**mst Protein misato, Drosophila melanogaster**

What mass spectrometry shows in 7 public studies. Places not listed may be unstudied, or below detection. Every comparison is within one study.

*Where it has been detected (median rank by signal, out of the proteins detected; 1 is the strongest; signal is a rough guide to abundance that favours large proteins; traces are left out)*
• whole body | #500 of 3100 (1 study)
• S2R+ cells | #980 of 4200 (1 study)
• preblastoderm embryo extract | #850 of 2500 (1 study)
• prepupa | #4600 of 6900 (1 study)

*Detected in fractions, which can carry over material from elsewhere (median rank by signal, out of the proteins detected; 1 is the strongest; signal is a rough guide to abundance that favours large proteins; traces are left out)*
• L2-4 cells, cytoplasm | #850 of 3300 (1 study)

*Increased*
• P. entomophila infection (16 h) vs uninfected [dissected guts of adult male Drosophila melanogaster]: quantified only in male 16 h infected (n=5)

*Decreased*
• salm knockdown vs wild type [indirect flight muscles of adult Drosophila melanogaster]: 3.2-fold (n=2)

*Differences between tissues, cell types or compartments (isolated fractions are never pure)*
• jump muscle vs flight muscle [Drosophila melanogaster]: 5.3-fold lower (n=2)